# Mus musculus Nudt19 – Acyl-coenzyme A diphosphatase NUDT19

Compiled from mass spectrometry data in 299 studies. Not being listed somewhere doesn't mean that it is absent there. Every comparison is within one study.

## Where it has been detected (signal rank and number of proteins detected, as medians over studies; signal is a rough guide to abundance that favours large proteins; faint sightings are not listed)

  kidney tubules	no. 110 of 6100 (2 studies, 86 to 140)
  kidney	no. 160 of 4600 (29 studies, middle half 120 to 330)
  kidney glomerulus	no. 870 of 8800 (1 study)
  kidney (Mus musculus with Mouse kidney parvovirus)	no. 440 of 2100 (1 study)
  renal proximal tubule cells	no. 480 of 2000 (1 study)
  pancreatic epithelial cells	no. 1000 of 5400 (1 study)
  hepatocytes	no. 1100 of 6600 (3 studies, 970 to 1400)
  primary neurons	no. 1300 of 9200 (1 study)
  lacrimal gland	no. 590 of 1500 (1 study)
  glomerulus	no. 1000 of 4200 (5 studies, 450 to 4100)
  intestinal epithelial cells	no. 1400 of 7300 (1 study)
  distal colon	no. 1300 of 6000 (1 study)
  glomeruli	no. 1800 of 9700 (1 study)
  blood myeloid cells	no. 1500 of 6000 (1 study)
  large intestine	no. 1600 of 7300 (1 study)
  liver	no. 1300 of 4800 (85 studies, middle half 1100 to 1500)
  proximal colon	no. 1500 of 5900 (1 study)
  colon epithelium (Mus musculus with Citrobacter rodentium)	no. 1500 of 6300 (1 study)
  orthotopic ovarian tumor	no. 600 of 930 (1 study)
  reprogrammed hepatocytes	no. 1300 of 3800 (1 study)
  adipose tissue	no. 1700 of 6500 (1 study)
  small intestine epithelium	no. 1400 of 4200 (2 studies, 1300 to 1500)
  ileum	no. 1700 of 6100 (1 study)
  gonadal adipose tissue	no. 1800 of 6400 (1 study)
  colon epithelial cells	no. 1800 of 5800 (4 studies, 850 to 2400)
  subcutaneous adipose tissue	no. 1800 of 6200 (2 studies, 1700 to 1900)
  visceral adipose tissue	no. 1900 of 6300 (2 studies, 1600 to 2100)
  primary hepatocytes	no. 1600 of 4900 (2 studies, 920 to 2400)
  left ventricle	no. 1800 of 4900 (4 studies, 1600 to 2700)
  cardiomyocytes	no. 2000 of 5800 (2 studies, 1700 to 2200)
  gonadal white adipocytes	no. 2300 of 7600 (1 study)
  right ventricle	no. 2000 of 4900 (3 studies, 1800 to 2600)
  brown adipose tissue	no. 1900 of 4700 (7 studies, 1100 to 3200)
  heart	no. 1900 of 4500 (21 studies, middle half 1600 to 2200)
  thoracic aorta	no. 2600 of 7900 (1 study)
  kidney cortex	no. 1200 of 1800 (1 study)
  epididymal white adipose tissue	no. 2300 of 6200 (3 studies, 1200 to 2400)
  immortalized macrophages	no. 2000 of 4900 (1 study)
  reticulocytes	no. 1400 of 2500 (1 study)
  jejunum	no. 2100 of 5400 (3 studies, 2100 to 3100)
  colon	no. 2300 of 6100 (6 studies, 2100 to 3700)
  N9 microglia	no. 2400 of 6300 (1 study)
  heart left ventricle	no. 2200 of 5000 (3 studies, 1100 to 3200)
  small intestine	no. 2400 of 6000 (2 studies, 2100 to 2700)
  kidney abscess (Mus musculus with Staphylococcus aureus)	no. 1400 of 2100 (1 study)
  intestine	no. 2100 of 4500 (3 studies, 1800 to 3000)
  left atrium	no. 2300 of 5300 (2 studies, 1800 to 2800)
  subcutaneous white adipose tissue	no. 2500 of 6100 (3 studies, 2000 to 3600)
  right atrium	no. 2400 of 5500 (2 studies, 1800 to 3100)
  cecum	no. 2100 of 4200 (1 study)
  stomach	no. 2900 of 7700 (3 studies, 2700 to 3800)
  bone marrow	no. 2900 of 7600 (2 studies, 1500 to 4300)
  cortical astrocytes	no. 2800 of 6500 (1 study)
  intestinal organoids	no. 2500 of 5300 (2 studies, 2300 to 2700)
  MIN6 cells	no. 3200 of 8300 (1 study)
  NSC-34 cells	no. 2800 of 6300 (1 study)
  gastric epithelial cells	no. 2300 of 4400 (1 study)
  liver-recruited macrophages	no. 2500 of 4600 (1 study)
  testis	no. 2800 of 5900 (7 studies, 1200 to 3600)
  tibialis anterior muscle	no. 2000 of 3000 (1 study)
  heart infarct border zone	no. 2000 of 2900 (1 study)
  late 1-cell embryo	no. 2700 of 5200 (2 studies, 2600 to 2800)
  quadriceps muscle	no. 2600 of 4700 (2 studies, 2100 to 3000)
  pancreas	no. 3400 of 7400 (2 studies, 3000 to 3800)
  hippocampal neurons	no. 3500 of 8000 (1 study)
  colon (Mus musculus with Citrobacter rodentium)	no. 2700 of 4700 (1 study)
  submandibular gland	no. 2400 of 3600 (1 study)
  cerebellum	no. 3100 of 6000 (2 studies, 2700 to 3500)
  skeletal muscle	no. 2700 of 4200 (4 studies, 2000 to 4200)
  spinal cord stem cell cultures	no. 3600 of 7700 (1 study)
  MEF cells	no. 3000 of 5100 (1 study)
  soleus muscle	no. 2900 of 4900 (4 studies, 2200 to 3400)
  MII oocytes	no. 3000 of 5200 (2 studies, 2800 to 3200)
  J774A.1 cells	no. 3200 of 5900 (1 study)
  late 2-cell embryo	no. 3100 of 5200 (2 studies, 2900 to 3200)
  pericytes	no. 3000 of 5000 (1 study)
  pancreatic cancer cells	no. 3600 of 7100 (1 study)
  astrocytes	no. 3600 of 6800 (2 studies, 3100 to 4000)
  embryonic stem cells	no. 3700 of 7200 (4 studies, 2800 to 4900)
  mini-oocytes	no. 3400 of 6000 (1 study)
  gastrocnemius muscle	no. 2800 of 4100 (3 studies, 2000 to 3300)
  ovary	no. 3700 of 6900 (2 studies, 3400 to 4100)
  spleen	no. 4100 of 8100 (7 studies, 1600 to 5100)
  primary myoblasts	no. 3500 of 6000 (1 study)
  fibroblasts	no. 3600 of 6400 (2 studies, 3200 to 4000)
  cancer-associated fibroblasts	no. 3400 of 5500 (1 study)
  hematopoietic progenitor cells	no. 3800 of 6600 (1 study)
  IMG microglial cells	no. 4300 of 8100 (1 study)
  CD8+ T cells	no. 4100 of 7400 (4 studies, 3700 to 4600)
  immortalized bone marrow-derived macrophages	no. 3400 of 5100 (3 studies, 3000 to 3800)
  lung	no. 4400 of 8200 (6 studies, 3500 to 5400)
  diaphragm	no. 3800 of 6100 (1 study)
  spermatocytes	no. 4100 of 7000 (1 study)
  hypothalamus	no. 3900 of 6200 (2 studies, 3700 to 4000)
  embryonic fibroblasts	no. 4100 of 6800 (9 studies, middle half 2400 to 4600)
  brain endothelial cells	no. 4200 of 7200 (1 study)
  small cell lung cancer cells	no. 3800 of 5700 (1 study)
  muscle stem cells	no. 4100 of 6900 (1 study)
  cerebral cortex	no. 4500 of 7800 (2 studies, 3100 to 5800)
  hepatoma cells	no. 4700 of 8600 (1 study)
  hippocampus	no. 4400 of 7300 (5 studies, 2800 to 5000)
  BV-2 cells	no. 4400 of 7100 (2 studies, 4100 to 4700)
  lymph node T cells	no. 4300 of 7000 (1 study)
  cortex	no. 4200 of 6700 (1 study)
  thymus	no. 4600 of 7900 (2 studies, 4500 to 4800)
  femur	no. 4100 of 6200 (1 study)
  Hepa 1-6 cells	no. 4600 of 7800 (1 study)
  forearm bone	no. 4200 of 6400 (1 study)
  pancreatic islets	no. 4900 of 8500 (2 studies, 4600 to 5200)
  bone marrow-derived macrophages	no. 4800 of 8000 (2 studies, 4500 to 5100)
  RAW264.7 cells	no. 4300 of 6200 (1 study)
  spinal cord	no. 4600 of 6900 (1 study)
  podocytes	no. 4800 of 7400 (1 study)
  T cells	no. 4900 of 7400 (1 study)
  B16-F10 cells	no. 4900 of 7400 (1 study)
  lung fibroblasts	no. 4800 of 7100 (1 study)
  brain	no. 5300 of 8300 (3 studies, 3500 to 5600)
  somites	no. 5300 of 7800 (1 study)
  posterior presomitic mesoderm	no. 5300 of 7800 (1 study)
  anterior presomitic mesoderm	no. 5400 of 7800 (1 study)
  striatum	no. 5800 of 8800 (1 study)

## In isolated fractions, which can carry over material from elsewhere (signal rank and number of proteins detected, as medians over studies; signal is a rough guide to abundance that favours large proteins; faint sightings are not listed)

  kidney, nuclear extract	no. 90 of 7200 (1 study)
  kidney, mitochondria	no. 78 of 1100 (2 studies, 28 to 130)
  kidney, extracted fraction	no. 180 of 2300 (1 study)
  kidney tubular epithelial cells, mitochondria	no. 180 of 1400 (1 study)
  liver, mitochondria	no. 350 of 2300 (4 studies, 240 to 580)
  kidney, integral membranes	no. 520 of 1700 (1 study)
  liver, cytoplasm	no. 1000 of 6600 (1 study)
  liver, nuclear extract	no. 1200 of 6500 (1 study)
  bone marrow, membranes	no. 1400 of 8500 (1 study)
  brown adipose tissue, mitochondria	no. 1100 of 4300 (1 study)

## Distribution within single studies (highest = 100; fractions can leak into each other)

  kidney mitochondria 100, liver mitochondria 5, brown adipose tissue mitochondria 1, heart mitochondria 1
  kidney 100, heart 51, skeletal muscle 50, liver 39, down to cerebellum 30
  kidney 100, liver 16, brain 12
  kidney 100, thymus 1
  kidney 100, liver 11, brain 6
  kidney 100, liver 8, heart 5, large intestine 4, down to brain 1
  fractions of 4T1 cells: blebbisomes 100, motile vesicles 66, 2800 g pellet 25, large extracellular vesicles 15

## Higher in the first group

  CD19+ B cells sorted from lymph nodes of adult C57BL/6 mice; LPS and IL-4 (24 h) vs naive: 2.2x (n=3)
  B cells purified from lymph nodes of adult C57BL/6 mice; anti-CD40 (40 h) vs naive: 4.4x (n=3)
  B cells purified from lymph nodes of adult C57BL/6 mice; anti-CD40 + IL-4 (40 h) vs naive: 27x (n=3)
  B cells purified from lymph nodes of adult C57BL/6 mice; anti-IgM (40 h) vs naive: 9.8x (n=3)
  B cells purified from lymph nodes of adult C57BL/6 mice; anti-IgM + anti-CD40 (40 h) vs naive: 19x (n=3); this study has 2 more such comparisons
  CD8+ T cells from wild-type mice; CD3/CD28 stimulation for 48 h vs not stimulated, Foxk1 knockout: quantified only in KO 48 h (n=4)
  cecum of adult female C57BL/6J mice; germ-free vs conventional microbiota: 2.3x (n=7)
  mouse embryonic stem cells (E14TG2a) differentiated towards epiblast-like cells; 48 h of epiblast-like cell induction vs untreated: 1.7x (n=4)
  mouse embryonic stem cell-derived gastruloids; 48 h vs 0 h: 3.1x (n=3)
  mouse embryonic stem cell-derived gastruloids; 72 h vs 0 h: 1.8x (n=3)
  mouse embryonic stem cell-derived gastruloids; 96 h vs 0 h: 1.6x (n=3)
  heart tissue of mice; heterozygous Chchd10 mutant knock-in vs wild type: 1.5x (n=4)
  mini-gut organoids grown from mouse Lgr5+ intestinal stem cells in Matrigel; differentiated enterocyte-like state (Wnt inhibition with IWP-2) vs crypt-like state (Wnt stimulation with CHIR99021): 1.9x (n=3)
  mini-gut organoids grown in Matrigel from mouse Lgr5+ intestinal stem cells; differentiated (Wnt inhibition, IWP-2) vs crypt-like (Wnt stimulation, CHIR99021): 1.9x (n=3)
  kidney lysosomal fractions of mice; AEP knockout vs wild type: 2.9x (n=3)
  kidney of C57BL/6J mice; 4 weeks vs 1 week of age: 8.8x (n=10)
  Lin-negative leukemia stem cells sorted from spleens of leukemic mice; Slc6a6 (TauT) knockout vs wild type: 1.8x (n=5)
  liver of mice; old (19-21 months) vs young adult (3-4 months): 1.5x (n=5)
  cytoplasmic fraction of livers from 3-month-old C57BL/6 mice; hepatocyte-specific Atg7 knockout vs control: 1.8x
  liver of mice; long-acting glucagon analogue vs vehicle, chow diet: 2x (n=4)
  quiescent primary lung fibroblasts from mice, grown to confluence in culture; 32 °C vs 37 °C, both in 350 mOsm/l medium: 1.3x (n=2)
  oocytes isolated from mouse ovaries; postnatal day 5 vs day 2: 6.5x (n=6)
  pancreatic islets of female mice; beta-cell Vps41 knockout vs floxed control: 1.9x (n=3)
  primary hepatocytes isolated from liver of adult male C57BL/6NTac mice and 2D-cultured vs liver of adult male C57BL/6NTac mice; 24 h 2D culture of primary hepatocytes vs whole liver: 3.1x (n=8)
  subcutaneous white adipose tissue of male C57BL/6J mice; cold (5 °C) vs thermoneutral (30 °C), 3 weeks: 2.8x (n=5)
  testis of six-week-old male C57 mice; NHWD870 (4 mg/kg, 3 weeks) vs untreated: 1.3x (n=3)
  white adipose tissue of mice; 5% protein vs 20% protein diet, both high-carbohydrate, wild type: 1.7x (n=4)

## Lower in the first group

  splenic follicular B cells from mice, sorted and activated in culture with anti-IgM and IL-4 for 24 h; Myc knockout vs control: 1.8x (n=3)
  primary B cells from mouse lymph nodes, activated in culture; rapamycin vs no rapamycin, both with anti-IgM + anti-CD40 + IL-4: 7.5x (n=3)
  mouse E14Tg2a embryonic stem cells; serum/LIF steady state vs 2iL ground state: 2.1x (n=3)
  mouse E14Tg2a embryonic stem cells; 2iL to serum/LIF for 1 day vs 2iL: 2.2x (n=3)
  medium conditioned for 24 h by gonadal white adipose tissue adipocytes from high-fat-diet-fed mice; medium from Atg7 knockout adipocytes vs medium from wild type adipocytes, both on high-fat diet: 1.5x (n=4)
  immortalized mouse macrophages (wild type); LPS (6 h) vs untreated: 2x (n=3)
  immortalized mouse macrophages (wild type); LPS (24 h) vs untreated: 1.9x (n=3)
  immortalized mouse macrophages with CRISPR MARCKS knockout; LPS (6 h) vs untreated, in MARCKS knockout cells: 1.6x (n=3)
  immortalized mouse macrophages with CRISPR MARCKS knockout; LPS (24 h) vs untreated, in MARCKS knockout cells: 1.5x (n=3)
  kidney of adult mice; unilateral ureteral obstruction vs sham operation: 7.7x (n=5)
  kidney of male mice; methionine-deprived diet vs control diet, both after ischemia-reperfusion injury: 1.6x (n=3)
  extracted fraction of kidneys from mice; Pkd1nl/nl vs wild type: 2.1x (n=4)
  sorted blood reticulocytes of mice; Maea conditional knockout (Vav1-Cre) vs wild type: 1.4x (n=2)
  sorted male germ cells from mouse testis; early pachytene vs zygotene spermatocytes: 1.5x (n=3)
  spleen of C57BL/6J mice; 4 weeks vs 1 week of age: 2.3x (n=10)
  spleen of C57BL/6J mice; 8 weeks vs 4 weeks of age: 2.1x (n=10)

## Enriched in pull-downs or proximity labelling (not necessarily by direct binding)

  streptavidin pull-downs of mitochondrial proximity-labeled proteins from dissociated kidney cells of healthy C57BL/6 mice; photocatalyst CAT-S labeling vs no-catalyst control: 2.3x (n=3)

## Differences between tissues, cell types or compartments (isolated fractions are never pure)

  extracellular vesicles from mouse 4T1 breast cancer cells; MoVes vs large EVs: 3.8x higher (n=3)
  Mus musculus mitochondria; kidney vs liver: 12x higher (n=5)
  Mus musculus; kidney vs brain: 8x higher (n=2)
  Mus musculus; kidney vs brain: 17x higher (n=2)
  Mus musculus nuclear extract; kidney vs liver, ZT4: 15x higher (n=3)
  Mus musculus nuclear extract; kidney vs liver, ZT7: 34x higher (n=3)
  Mus musculus nuclear extract; kidney vs liver, ZT10: 11x higher (n=3)
  Mus musculus mitochondria; liver vs heart: 8.4x higher (n=5)
  Mus musculus; liver vs kidney: 2.6x lower (n=4)
  Mus musculus; liver vs brain: 1.3x higher (n=2)
  Mus musculus; liver vs brain: 1.8x higher (n=2)
  Mus musculus; lung vs kidney: quantified only in kidney (n=3)
  Mus musculus nuclear extract; lung vs liver, ZT7: 4.7x lower (n=3)
  Mus musculus nuclear extract; lung vs liver, ZT10: 11x lower (n=3)
  Mus musculus; epithelial cell-enriched fraction vs whole jejunum tissue: 1.9x higher (n=9)